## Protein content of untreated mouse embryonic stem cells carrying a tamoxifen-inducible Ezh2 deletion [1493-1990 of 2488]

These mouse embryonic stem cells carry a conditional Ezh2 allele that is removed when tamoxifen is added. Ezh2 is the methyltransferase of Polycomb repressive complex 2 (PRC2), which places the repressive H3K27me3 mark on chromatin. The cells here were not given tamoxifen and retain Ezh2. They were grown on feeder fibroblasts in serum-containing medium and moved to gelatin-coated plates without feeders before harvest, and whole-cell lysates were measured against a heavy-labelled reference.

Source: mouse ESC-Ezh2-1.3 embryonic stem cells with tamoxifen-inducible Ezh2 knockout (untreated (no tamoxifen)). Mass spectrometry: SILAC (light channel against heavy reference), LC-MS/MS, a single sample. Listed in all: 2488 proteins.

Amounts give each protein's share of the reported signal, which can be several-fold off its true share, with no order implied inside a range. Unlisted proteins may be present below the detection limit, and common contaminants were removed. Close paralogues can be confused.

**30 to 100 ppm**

| Gene | Description |
| --- | --- |
| Ak4 | Adenylate kinase 4, mitochondrial |
| Arpc5 | Actin-related protein 2/3 complex subunit 5 |
| Atp13a1 | Endoplasmic reticulum transmembrane helix translocase |
| Atp6v1f | V-type proton ATPase subunit F |
| Bacc1 | BPTF-associated chromatin complex component 1 |
| Brd4/Brd3 | Bromodomain-containing protein 4 |
| Cdc23 | Cell division cycle protein 23 homolog |
| Clns1a | Methylosome subunit pICln |
| Coro1b | Coronin-1B |
| Cpsf2 | Cleavage and polyadenylation specificity factor subunit 2 |
| Cyrib | CYFIP-related Rac1 interactor B |
| Daxx | Death domain-associated protein 6 |
| Dnaja3 | DnaJ homolog subfamily A member 3, mitochondrial |
| Dpf2 | Zinc finger protein ubi-d4 |
| Eml4 | Echinoderm microtubule-associated protein-like 4 |
| Epb41l2 | Band 4.1-like protein 2 |
| Igfbp2 | Insulin-like growth factor-binding protein 2 |
| Kif20a | Kinesin-like protein KIF20A |
| Kpna6 | Importin subunit alpha-7 |
| Ktn1 | Kinectin |
| Lactb2 | Endoribonuclease LACTB2 |
| M6pr | Cation-dependent mannose-6-phosphate receptor |
| Mdc1 | Mediator of DNA damage checkpoint protein 1 |
| Ndufc2 | NADH dehydrogenase [ubiquinone] 1 subunit C2 |
| Nedd4l | E3 ubiquitin-protein ligase NEDD4-like |
| Nherf1 | Na(+)/H(+) exchange regulatory cofactor NHE-RF1 |
| Nub1 | NEDD8 ultimate buster 1 |
| Orc4 | Origin recognition complex subunit 4 |
| Paf1 | RNA polymerase II-associated factor 1 homolog |
| Peg10 | Retrotransposon-derived protein PEG10 |
| Pepd | Xaa-Pro dipeptidase |
| Plod2 | Procollagen-lysine,2-oxoglutarate 5-dioxygenase 2 |
| Ppa2 | Inorganic pyrophosphatase 2, mitochondrial |
| Ppif | Peptidyl-prolyl cis-trans isomerase F, mitochondrial |
| Ppp2r5c | Serine/threonine-protein phosphatase 2A 56 kDa regulatory subunit gamma isoform |
| Ppp6r3 | Serine/threonine-protein phosphatase 6 regulatory subunit 3 |
| Prkci | Protein kinase C iota type |
| Rbm26 | RNA-binding protein 26 |
| Septin1 | Septin-1 |
| Skt | Sickle tail protein |
| Son | Protein SON |
| Tuba3a | Tubulin alpha-3 chain |
| Ube4b | Ubiquitin conjugation factor E4 B |
| Ubxn7 | UBX domain-containing protein 7 |
| Znf622 | Cytoplasmic 60S subunit biogenesis factor ZNF622 |

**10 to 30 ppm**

| Symbol | Description |
| --- | --- |
| Acaca | Acetyl-CoA carboxylase 1 |
| Acad9 | Complex I assembly factor ACAD9, mitochondrial |
| Acot13 | Acyl-coenzyme A thioesterase 13 |
| Acot2/Acot1 | Acyl-coenzyme A thioesterase 2, mitochondrial |
| Acy1 | Aminoacylase-1 |
| Adnp | Activity-dependent neuroprotector homeobox protein |
| Adprh | ADP-ribosylhydrolase ARH1 |
| Afdn | Afadin |
| Afg3l2 | Mitochondrial inner membrane m-AAA protease component AFG3L2 |
| Agfg1 | Arf-GAP domain and FG repeat-containing protein 1 |
| Agrn | Agrin |
| Akap1 | A-kinase anchor protein 1, mitochondrial |
| Akap8 | A-kinase anchor protein 8 |
| Akr1b7 | Aldo-keto reductase family 1 member B7 |
| Akr7a2 | Aflatoxin B1 aldehyde reductase member 2 |
| Aldh16a1 | Aldehyde dehydrogenase family 16 member A1 |
| Aldh4a1 | Delta-1-pyrroline-5-carboxylate dehydrogenase, mitochondrial |
| Ankrd17 | Ankyrin repeat domain-containing protein 17 |
| Anxa3 | Annexin A3 |
| Anxa4 | Annexin A4 |
| Ap3b1 | AP-3 complex subunit beta-1 |
| Apoo | MICOS complex subunit Mic26 |
| Arl3 | ADP-ribosylation factor-like protein 3 |
| Arl6ip1 | ADP-ribosylation factor-like protein 6-interacting protein 1 |
| Arl8a | ADP-ribosylation factor-like protein 8A |
| Armc10 | Armadillo repeat-containing protein 10 |
| Ash2l | Set1/Ash2 histone methyltransferase complex subunit ASH2 |
| Atad2 | ATPase family AAA domain-containing protein 2 |
| Atl2 | Atlastin-2 |
| Atp1b3 | Sodium/potassium-transporting ATPase subunit beta-3 |
| Atp5mj | ATP synthase F(0) complex subunit j, mitochondrial |
| Atp6v1c1 | V-type proton ATPase subunit C 1 |
| Bckdha | 2-oxoisovalerate dehydrogenase subunit alpha, mitochondrial |
| Birc5 | Baculoviral IAP repeat-containing protein 5 |
| Blvrb | Flavin reductase (NADPH) |
| Bola1 | BolA-like protein 1 |
| Bola2 | BolA-like protein 2 |
| Ca2 | Carbonic anhydrase 2 |
| Cab39 | Calcium-binding protein 39 |
| Capns1 | Calpain small subunit 1 |
| Carhsp1 | Calcium-regulated heat stable protein 1 |
| Ccar1 | Cell division cycle and apoptosis regulator protein 1 |
| Ccar2 | Cell cycle and apoptosis regulator protein 2 |
| Ccnb1 | G2/mitotic-specific cyclin-B1 |
| Ccnk | Cyclin-K |
| Cct6b | T-complex protein 1 subunit zeta-2 |
| Cdc16 | Cell division cycle protein 16 homolog |
| Cdc34 | Ubiquitin-conjugating enzyme E2 R1 |
| Cdc73 | Parafibromin |
| Cdk2ap1/Cdk2ap2 | Cyclin-dependent kinase 2-associated protein 1 |
| Cdk4 | Cyclin-dependent kinase 4 |
| Cdk7 | Cyclin-dependent kinase 7 |
| Cdk9 | Cyclin-dependent kinase 9 |
| Cds2 | Phosphatidate cytidylyltransferase 2 |
| Cggbp1 | CGG triplet repeat-binding protein 1 |
| Champ1 | Chromosome alignment-maintaining phosphoprotein 1 |
| Chchd4 | Mitochondrial intermembrane space import and assembly protein 40 |
| Chchd5 | Coiled-coil-helix-coiled-coil-helix domain-containing protein 5 |
| Chlsn | Cholesin |
| Chordc1 | Cysteine and histidine-rich domain-containing protein 1 |
| Cisd1 | CDGSH iron-sulfur domain-containing protein 1 |
| Ckap5 | Cytoskeleton-associated protein 5 |
| Clint1 | Clathrin interactor 1 |
| Clpb | Mitochondrial disaggregase |
| Clptm1 | Putative lipid scramblase CLPTM1 |
| Clpx | ATP-dependent clpX-like chaperone, mitochondrial |
| Cmss1 | Protein CMSS1 |
| Cnn2 | Calponin-2 |
| Cnot10 | CCR4-NOT transcription complex subunit 10 |
| Coa3 | Cytochrome c oxidase assembly factor 3 homolog, mitochondrial |
| Colgalt1 | Procollagen galactosyltransferase 1 |
| Cops8 | COP9 signalosome complex subunit 8 |
| Cotl1 | Coactosin-like protein |
| Cox7c | Cytochrome c oxidase subunit 7C, mitochondrial |
| Cpne1 | Copine-1 |
| Cpne3 | Copine-3 |
| Cpsf1 | Cleavage and polyadenylation specificity factor subunit 1 |
| Crnkl1 | Crooked neck-like protein 1 |
| Crocc | Rootletin |
| Csnk1a1 | Casein kinase I isoform alpha |
| Csrp2 | Cysteine and glycine-rich protein 2 |
| Ctr9 | RNA polymerase-associated protein CTR9 homolog |
| Ctsa | Lysosomal protective protein |
| Ctsl | Procathepsin L |
| Cul1 | Cullin-1 |
| Cul3 | Cullin-3 |
| Cyb5a | Cytochrome b5 |
| Cyb5b | Cytochrome b5 type B |
| Cyb5r1 | NADH-cytochrome b5 reductase 1 |
| Dap3 | Small ribosomal subunit protein mS29 |
| Dazl | Deleted in azoospermia-like |
| Dbt | Lipoamide acyltransferase component of branched-chain alpha-keto acid dehydrogenase complex, mitochondrial |
| Dctpp1 | dCTP pyrophosphatase 1 |
| Ddi2 | Protein DDI1 homolog 2 |
| Ddx51 | ATP-dependent RNA helicase DDX51 |
| Dhcr24 | Delta(24)-sterol reductase |
| Dhcr7 | 7-dehydrocholesterol reductase |
| Dhodh | Dihydroorotate dehydrogenase (quinone), mitochondrial |
| Dhrs1 | Dehydrogenase/reductase SDR family member 1 |
| Dhx29 | ATP-dependent RNA helicase DHX29 |
| Dhx30 | ATP-dependent RNA helicase DHX30 |
| Diaph1 | Protein diaphanous homolog 1 |
| Dnajb11 | DnaJ homolog subfamily B member 11 |
| Dnajb6/Dnajb7 | DnaJ homolog subfamily B member 6 |
| Dnajc9 | DnaJ homolog subfamily C member 9 |
| Dohh | Deoxyhypusine hydroxylase |
| Dpysl2 | Dihydropyrimidinase-related protein 2 |
| Dpysl3 | Dihydropyrimidinase-related protein 3 |
| Dr1 | Protein Dr1 |
| Dst | Dystonin |
| Dync1i2 | Cytoplasmic dynein 1 intermediate chain 2 |
| Ebp | 3-beta-hydroxysteroid-Delta(8),Delta(7)-isomerase |
| Edc3 | Enhancer of mRNA-decapping protein 3 |
| Eefsec | Selenocysteine-specific elongation factor |
| Eif2b1 | Translation initiation factor eIF2B subunit alpha |
| Eif2b4 | Translation initiation factor eIF2B subunit delta |
| Eif2b5 | Translation initiation factor eIF2B subunit epsilon |
| Eif4ebp1 | Eukaryotic translation initiation factor 4E-binding protein 1 |
| Emc1 | ER membrane protein complex subunit 1 |
| Enoph1 | Enolase-phosphatase E1 |
| Eny2 | Transcription and mRNA export factor ENY2 |
| Esf1 | ESF1 homolog |
| Esrrb | Steroid hormone receptor ERR2 |
| Etfdh | Electron transfer flavoprotein-ubiquinone oxidoreductase, mitochondrial |
| Exosc2 | Exosome complex component RRP4 |
| Exosc3 | Exosome complex component RRP40 |
| Exosc7 | Exosome complex exonuclease RRP42 |
| Ezh2 | Histone-lysine N-methyltransferase EZH2 |
| Fam98a | Protein FAM98A |
| Fanci | Fanconi anemia group I protein homolog |
| Fblim1 | Filamin-binding LIM protein 1 |
| Fbxo22 | F-box only protein 22 |
| Fcf1 | rRNA-processing protein FCF1 homolog |
| Fip1l1 | Pre-mRNA 3'-end-processing factor FIP1 |
| Fkbp11 | Peptidyl-prolyl cis-trans isomerase FKBP11 |
| Fmr1 | Fragile X messenger ribonucleoprotein 1 |
| Fnta | Protein farnesyltransferase/geranylgeranyltransferase type-1 subunit alpha |
| Fxr2 | RNA-binding protein FXR2 |
| Gabpa | GA-binding protein alpha chain |
| Gcat | 2-amino-3-ketobutyrate coenzyme A ligase, mitochondrial |
| Gcna | Germ cell nuclear acidic protein |
| Gdi1 | Rab GDP dissociation inhibitor alpha |
| Gfm2 | Ribosome-releasing factor 2, mitochondrial |
| Gga2 | ADP-ribosylation factor-binding protein GGA2 |
| Glb1 | Beta-galactosidase |
| Glipr2 | Golgi-associated plant pathogenesis-related protein 1 |
| Gls | Glutaminase kidney isoform, mitochondrial |
| Gnl2 | Nucleolar GTP-binding protein 2 |
| Grcc10 | Protein C10 |
| Grsf1 | G-rich sequence factor 1 |
| Gsn | Gelsolin |
| Gtf2e1 | General transcription factor IIE subunit 1 |
| Gtpbp1 | GTP-binding protein 1 |
| Guk1 | Guanylate kinase |
| Hebp1 | Heme-binding protein 1 |
| Hint2 | Adenosine 5'-monophosphoramidase HINT2 |
| Hmces | Abasic site processing protein HMCES |
| Hmgcl | Hydroxymethylglutaryl-CoA lyase, mitochondrial |
| Hmox2 | Heme oxygenase 2 |
| Hras/Kras/Nras | GTPase HRas |
| Iars2 | Isoleucine--tRNA ligase, mitochondrial |
| Igf2r | Cation-independent mannose-6-phosphate receptor |
| Ilkap | Integrin-linked kinase-associated serine/threonine phosphatase 2C |
| Imp3 | U3 small nucleolar ribonucleoprotein protein IMP3 |
| Imp4 | U3 small nucleolar ribonucleoprotein protein IMP4 |
| Impact | Protein IMPACT |
| Impdh1 | Inosine-5'-monophosphate dehydrogenase 1 |
| Incenp | Inner centromere protein |
| Ing5 | Inhibitor of growth protein 5 |
| Ints14 | Integrator complex subunit 14 |
| Ints2 | Integrator complex subunit 2 |
| Irf2bp1 | Interferon regulatory factor 2-binding protein 1 |
| Irs4 | Insulin receptor substrate 4 |
| Isoc2a | Isochorismatase domain-containing protein 2A |
| Isy1 | Pre-mRNA-splicing factor ISY1 homolog |
| Itga3 | Integrin alpha-3 |
| Ivd | Isovaleryl-CoA dehydrogenase, mitochondrial |
| Iws1 | Protein IWS1 homolog |
| Jade1 | Protein Jade-1 |
| Jmjd6 | Bifunctional arginine demethylase and lysyl-hydroxylase JMJD6 |
| Jpt1 | Jupiter microtubule associated homolog 1 |
| Jup | Junction plakoglobin |
| Kank2 | KN motif and ankyrin repeat domain-containing protein 2 |
| Kcmf1 | E3 ubiquitin-protein ligase KCMF1 |
| Kif22 | Kinesin-like protein KIF22 |
| Kif26b | Kinesin-like protein KIF26B |
| Kifc1 | Kinesin-like protein KIFC1 |
| Klhdc4 | Kelch domain-containing protein 4 |
| Knop1 | Lysine-rich nucleolar protein 1 |
| Krr1 | KRR1 small subunit processome component homolog |
| Lamtor2 | Ragulator complex protein LAMTOR2 |
| Leo1 | RNA polymerase-associated protein LEO1 |
| Letm1 | Mitochondrial proton/calcium exchanger protein |
| Lin7c | Protein lin-7 homolog C |
| Llgl2 | LLGL scribble cell polarity complex component 2 |
| Lman1 | Protein ERGIC-53 |
| Lsg1 | Large subunit GTPase 1 homolog |
| Lsm12 | Protein LSM12 |
| Lss | Lanosterol synthase |
| Luc7l | Putative RNA-binding protein Luc7-like 1 |
| Map1s | Microtubule-associated protein 1S |
| Mapk14 | Mitogen-activated protein kinase 14 |
| Mapk3 | Mitogen-activated protein kinase 3 |
| Mcam | Cell surface glycoprotein MUC18 |
| Mcmbp | Mini-chromosome maintenance complex-binding protein |
| Mdk | Midkine |
| Memo1 | Protein MEMO1 |
| Mfap1b/Mfap1a | Microfibrillar-associated protein 1B |
| Mms19 | MMS19 nucleotide excision repair protein homolog |
| Mmut | Methylmalonyl-CoA mutase, mitochondrial |
| Morc3 | MORC family CW-type zinc finger protein 3 |
| Morf4l1 | Mortality factor 4-like protein 1 |
| Mrfap1 | MORF4 family-associated protein 1 |
| Mri1 | Methylthioribose-1-phosphate isomerase |
| Mrpl1 | Large ribosomal subunit protein uL1m |
| Mrpl15 | Large ribosomal subunit protein uL15m |
| Mrpl19 | Large ribosomal subunit protein bL19m |
| Mrpl21 | Large ribosomal subunit protein bL21m |
| Mrpl37 | Large ribosomal subunit protein mL37 |
| Mrpl4 | Large ribosomal subunit protein uL4m |
| Mrpl49 | Large ribosomal subunit protein mL49 |
| Mrps10 | Small ribosomal subunit protein uS10m |
| Mrps22 | Small ribosomal subunit protein mS22 |
| Mrps23 | Small ribosomal subunit protein mS23 |
| Mrps25 | Small ribosomal subunit protein mS25 |
| Mrps26 | Small ribosomal subunit protein mS26 |
| Mrps28 | Small ribosomal subunit protein bS1m |
| Mrps31 | Small ribosomal subunit protein mS31 |
| Mrps35 | Small ribosomal subunit protein mS35 |
| Mrps5 | Small ribosomal subunit protein uS5m |
| Mrps9 | Small ribosomal subunit protein uS9m |
| Msmo1 | Methylsterol monooxygenase 1 |
| Msto1 | Protein misato homolog 1 |
| Mt1 | Metallothionein-1 |
| Mta1 | Metastasis-associated protein MTA1 |
| Mtatp8 | ATP synthase F(0) complex subunit 8 |
| Mtdh | Protein LYRIC |
| Mvd | Diphosphomevalonate decarboxylase |
| Mydgf | Myeloid-derived growth factor |
| Myo18a | Unconventional myosin-XVIIIa |
| Myo9b/Myo9a | Unconventional myosin-IXb |
| Nae1 | NEDD8-activating enzyme E1 regulatory subunit |
| Naf1 | H/ACA ribonucleoprotein complex non-core subunit NAF1 |
| Nckap1 | Nck-associated protein 1 |
| Ncln | BOS complex subunit NCLN |
| Ndufa2 | NADH dehydrogenase [ubiquinone] 1 alpha subcomplex subunit 2 |
| Ndufa5 | NADH dehydrogenase [ubiquinone] 1 alpha subcomplex subunit 5 |
| Ndufa6 | NADH dehydrogenase [ubiquinone] 1 alpha subcomplex subunit 6 |
| Ndufb3 | NADH dehydrogenase [ubiquinone] 1 beta subcomplex subunit 3 |
| Ndufb5 | NADH dehydrogenase [ubiquinone] 1 beta subcomplex subunit 5, mitochondrial |
| Ndufs2 | NADH dehydrogenase [ubiquinone] iron-sulfur protein 2, mitochondrial |
| Ndufs3 | NADH dehydrogenase [ubiquinone] iron-sulfur protein 3, mitochondrial |
| Ndufs5 | NADH dehydrogenase [ubiquinone] iron-sulfur protein 5 |
| Ndufs8 | NADH dehydrogenase [ubiquinone] iron-sulfur protein 8, mitochondrial |
| Nelfa | Negative elongation factor A |
| Niban2 | Protein Niban 2 |
| Nid1 | Nidogen-1 |
| Nle1 | Notchless protein homolog 1 |
| Nlrp4f | NACHT, LRR and PYD domains-containing protein 4F |
| Nol10 | Nucleolar protein 10 |
| Nol7 | U3 small nucleolar RNA-associated protein NOL7 |
| Nol9 | Polynucleotide 5'-hydroxyl-kinase NOL9 |
| Npc2 | NPC intracellular cholesterol transporter 2 |
| Npl | N-acetylneuraminate lyase |
| Nploc4 | Nuclear protein localization protein 4 homolog |
| Nrbp1 | Nuclear receptor-binding protein |
| Nrdc | Nardilysin |
| Nsa2 | Ribosome biogenesis protein NSA2 homolog |
| Nsun5 | 28S rRNA (cytosine-C(5))-methyltransferase |
| Nubp2 | Cytosolic Fe-S cluster assembly factor NUBP2 |
| Oga | Protein O-GlcNAcase |
| Otud4 | OTU domain-containing protein 4 |
| Oxct1 | Succinyl-CoA:3-ketoacid coenzyme A transferase 1, mitochondrial |
| Pald1 | Paladin |
| Papola/Papolb | Poly(A) polymerase alpha |
| Parn | Poly(A)-specific ribonuclease PARN |
| Parp2 | Poly [ADP-ribose] polymerase 2 |
| Pcid2 | PCI domain-containing protein 2 |
| Pcmt1 | Protein-L-isoaspartate(D-aspartate) O-methyltransferase |
| Pcnp | PEST proteolytic signal-containing nuclear protein |
| Pcyox1 | Prenylcysteine oxidase 1 |
| Pdcd10 | Programmed cell death protein 10 |
| Pdcl3 | Phosducin-like protein 3 |
| Pdlim5 | PDZ and LIM domain protein 5 |
| Pea15 | Astrocytic phosphoprotein PEA-15 |
| Pgam5 | Serine/threonine-protein phosphatase PGAM5, mitochondrial |
| Pgm1 | Phosphoglucomutase-1 |
| Pgp | Glycerol-3-phosphate phosphatase |
| Pgrmc2 | Membrane-associated progesterone receptor component 2 |
| Phf6 | PHD finger protein 6 |
| Pigs | GPI-anchor transamidase component PIGS |
| Pipox | Peroxisomal sarcosine oxidase |
| Pir | Pirin |
| Pitpnb | Phosphatidylinositol transfer protein beta isoform |
| Plcb3 | 1-phosphatidylinositol 4,5-bisphosphate phosphodiesterase beta-3 |
| Plod1 | Procollagen-lysine,2-oxoglutarate 5-dioxygenase 1 |
| Plod3 | Multifunctional procollagen lysine hydroxylase and glycosyltransferase LH3 |
| Pmm1 | Phosphomannomutase 1 |
| Pnpt1 | Polyribonucleotide nucleotidyltransferase 1, mitochondrial |
| Poglut1 | Protein O-glucosyltransferase 1 |
| Pold1 | DNA polymerase delta catalytic subunit |
| Pold2 | DNA polymerase delta subunit 2 |
| Poldip2 | Polymerase delta-interacting protein 2 |
| Polr1b | DNA-directed RNA polymerase I subunit RPA2 |
| Polr2c | DNA-directed RNA polymerase II subunit RPB3 |
| Polr2g | DNA-directed RNA polymerase II subunit RPB7 |
| Polr2j | DNA-directed RNA polymerase II subunit RPB11 |
| Ppig | Peptidyl-prolyl cis-trans isomerase G |
| Ppme1 | Protein phosphatase methylesterase 1 |
| Ppp1r12a | Protein phosphatase 1 regulatory subunit 12A |
| Ppp1r8 | Nuclear inhibitor of protein phosphatase 1 |
| Pqbp1 | Polyglutamine-binding protein 1 |
| Prc1 | Protein regulator of cytokinesis 1 |
| Prp4k | Serine/threonine-protein kinase PRP4 homolog |
| Prpsap2 | Phosphoribosyl pyrophosphate synthase-associated protein 2 |
| Psmd9 | 26S proteasome non-ATPase regulatory subunit 9 |
| Psme4 | Proteasome activator complex subunit 4 |
| Psmg1 | Proteasome assembly chaperone 1 |
| Ptgr1 | Prostaglandin reductase 1 |
| Ptk7 | Inactive tyrosine-protein kinase 7 |
| Ptms | Parathymosin |
| Pura | Transcriptional activator protein Pur-alpha |
| Pycard | Apoptosis-associated speck-like protein containing a CARD |
| Pycr3 | Pyrroline-5-carboxylate reductase 3 |
| Pygb | Glycogen phosphorylase, brain form |
| Pym1 | Partner of Y14 and mago |
| Q3TQI7 | Splicing factor C9orf78 homolog |
| Q9D937 | Uncharacterized protein C11orf98 homolog |
| Qdpr | Dihydropteridine reductase |
| Qrich1 | Transcriptional regulator QRICH1 |
| Rab10 | Ras-related protein Rab-10 |
| Rab21 | Ras-related protein Rab-21 |
| Rab4a | Ras-related protein Rab-4A |
| Rab5a | Ras-related protein Rab-5A |
| Rab9a | Ras-related protein Rab-9A |
| Racgap1 | Rac GTPase-activating protein 1 |
| Rap1b | Ras-related protein Rap-1b |
| Rap1gds1 | Rap1 GTPase-GDP dissociation stimulator 1 |
| Rbbp5 | Retinoblastoma-binding protein 5 |
| Rbm10 | RNA-binding protein 10 |
| Rbm12 | RNA-binding protein 12 |
| Rbm15 | RNA-binding protein 15 |
| Rbm19 | Probable RNA-binding protein 19 |
| Rbm22 | Pre-mRNA-splicing factor RBM22 |
| Rcor2 | REST corepressor 2 |
| Rer1 | Protein RER1 |
| Rhoc | Rho-related GTP-binding protein RhoC |
| Rnf114 | E3 ubiquitin-protein ligase RNF114 |
| Rnf2 | E3 ubiquitin-protein ligase RING2 |
| Rnf7 | RING-box protein 2 |
| Rpl7l1 | Large ribosomal subunit protein uL30-like 1 |
| Rpp30 | Ribonuclease P protein subunit p30 |
| Rrp15 | RRP15-like protein |
| Rrp7a | Ribosomal RNA-processing protein 7 homolog A |
| Rsu1 | Ras suppressor protein 1 |
| RtcA | RNA 3'-terminal phosphate cyclase |
| Samm50 | Sorting and assembly machinery component 50 homolog |
| Sap18 | Histone deacetylase complex subunit SAP18 |
| Sap30 | Histone deacetylase complex subunit SAP30 |
| Sar1b | Small COPII coat GTPase SAR1B |
| Sart3 | Spliceosome associated factor 3, U4/U6 recycling protein |
| Scarb2 | Lysosome membrane protein 2 |
| Sde2 | Splicing regulator SDE2 |
| Sdhaf2 | Succinate dehydrogenase assembly factor 2, mitochondrial |
| Sec22b | Vesicle-trafficking protein SEC22b |
| Sec23ip | SEC23-interacting protein |
| Sec61g | Protein transport protein Sec61 subunit gamma |
| Sephs1 | Selenide, water dikinase 1 |
| Setd3 | Actin-histidine N-methyltransferase |
| Sgpl1 | Sphingosine-1-phosphate lyase 1 |
| Shroom4/Shroom2/Shroom3 | Protein Shroom4 |
| Sirt1 | NAD-dependent protein deacetylase sirtuin-1 |
| Slc25a20 | Mitochondrial carnitine/acylcarnitine carrier protein |
| Slc29a1 | Equilibrative nucleoside transporter 1 |
| Sntb2 | Beta-2-syntrophin |
| Spcs3 | Signal peptidase complex subunit 3 |
| Srp14 | Signal recognition particle 14 kDa protein |
| Srpra | Signal recognition particle receptor subunit alpha |
| Srprb | Signal recognition particle receptor subunit beta |
| Stat3 | Signal transducer and activator of transcription 3 |
| Stk24/Stk25 | Serine/threonine-protein kinase 24 |
| Stt3b | Dolichyl-diphosphooligosaccharide--protein glycosyltransferase subunit STT3B |
| Stx12 | Syntaxin-12 |
| Tacc3 | Transforming acidic coiled-coil-containing protein 3 |
| Tasor | Protein TASOR |
| Tbcb | Tubulin-folding cofactor B |
| Tbrg4 | FAST kinase domain-containing protein 4 |
| Tecr | Very-long-chain enoyl-CoA reductase |
| Thoc1 | THO complex subunit 1 |
| Thoc3 | THO complex subunit 3 |
| Thumpd1 | THUMP domain-containing protein 1 |
| Tigar | Fructose-2,6-bisphosphatase TIGAR |
| Timeless | Protein timeless homolog |
| Timm10 | Mitochondrial import inner membrane translocase subunit Tim10 |
| Timm23 | Mitochondrial import inner membrane translocase subunit Tim23 |
| Timm8b | Mitochondrial import inner membrane translocase subunit Tim8 B |
| Tle3/Tle2 | Transducin-like enhancer protein 3 |
| Tln2 | Talin-2 |
| Tmco1 | Calcium load-activated calcium channel |
| Tmed2 | Transmembrane emp24 domain-containing protein 2 |
| Tmem33 | Transmembrane protein 33 |
| Tmod3 | Tropomodulin-3 |
| Tmx2 | Thioredoxin-related transmembrane protein 2 |
| Tnpo2 | Transportin-2 |
| Tollip | Toll-interacting protein |
| Tpp1 | Tripeptidyl-peptidase 1 |
| Tpx2 | Targeting protein for Xklp2 |
| Ttll1 | Polyglutamylase complex subunit TTLL1 |
| Ttll12 | Tubulin--tyrosine ligase-like protein 12 |
| Ttn | Titin |
| Tut1 | Speckle targeted PIP5K1A-regulated poly(A) polymerase |
| Twf2 | Twinfilin-2 |
| Txlna | Alpha-taxilin |
| Txn2 | Thioredoxin, mitochondrial |
| Uap1l1 | UDP-N-acetylhexosamine pyrophosphorylase-like protein 1 |
| Uba3 | NEDD8-activating enzyme E1 catalytic subunit |
| Ube2o | (E3-independent) E2 ubiquitin-conjugating enzyme UBE2O |
| Ube2v2 | Ubiquitin-conjugating enzyme E2 variant 2 |
| Ubfd1 | Ubiquitin domain-containing protein UBFD1 |
| Ubqln2 | Ubiquilin-2 |
| Ubqln4 | Ubiquilin-4 |
| Uck2 | Uridine-cytidine kinase 2 |
| Ufc1 | Ubiquitin-fold modifier-conjugating enzyme 1 |
| Ugdh | UDP-glucose 6-dehydrogenase |
| Urod | Uroporphyrinogen decarboxylase |
| Usp4 | Ubiquitin carboxyl-terminal hydrolase 4 |
| Utp14a | U3 small nucleolar RNA-associated protein 14 homolog A |
| Vac14 | Protein VAC14 homolog |
| Vamp3/Vamp2 | Vesicle-associated membrane protein 3 |
| Vasp | Vasodilator-stimulated phosphoprotein |
| Vps25 | Vacuolar protein-sorting-associated protein 25 |
| Vps26a | Vacuolar protein sorting-associated protein 26A |
| Vps29 | Vacuolar protein sorting-associated protein 29 |
| Vps4b | Vacuolar protein sorting-associated protein 4B |
| Wbp11 | WW domain-binding protein 11 |
| Wbp2 | WW domain-binding protein 2 |
| Wdr26 | WD repeat-containing protein 26 |
| Wdtc1 | WD and tetratricopeptide repeats protein 1 |
| Wtap | Pre-mRNA-splicing regulator WTAP |
| Xab2 | Pre-mRNA-splicing factor SYF1 |
| Xpo4 | Exportin-4 |
| Xpot | Exportin-T |
| Xrn2 | 5'-3' exoribonuclease 2 |
| Yars2 | Tyrosine--tRNA ligase, mitochondrial |
| Yme1l1 | ATP-dependent zinc metalloprotease YME1L1 |
| Yy1 | Transcriptional repressor protein YY1 |
| Zc3hc1 | Zinc finger C3HC-type protein 1 |
| Zcchc8 | Zinc finger CCHC domain-containing protein 8 |
| Zfp57 | Zinc finger protein 57 |
| Znf207 | BUB3-interacting and GLEBS motif-containing protein ZNF207 |
| Znf281 | Zinc finger protein 281 |
| Zng1 | Zinc-regulated GTPase metalloprotein activator 1 |
| Zpr1 | Zinc finger protein ZPR1 |